# PRPL6, Plastid ribosomal protein L6 in Chlamydomonas reinhardtii [A8J503]

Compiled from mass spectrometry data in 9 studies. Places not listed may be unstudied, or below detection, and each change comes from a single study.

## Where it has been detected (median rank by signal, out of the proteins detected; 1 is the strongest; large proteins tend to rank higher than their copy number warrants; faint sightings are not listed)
- cultured cells	#290 of 1600 (8 studies, middle half 210 to 420)

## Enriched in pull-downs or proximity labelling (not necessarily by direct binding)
- anti-HA pull-downs from Chlamydomonas reinhardtii cells; HA-tagged uL5 pull-down (chloramphenicol) vs untagged control pull-down: 13-fold (n=3)
- anti-HA pull-downs from Chlamydomonas reinhardtii cells; HA-tagged uS3 pull-down (chloramphenicol) vs wild-type untagged control pull-down: 16-fold (n=3)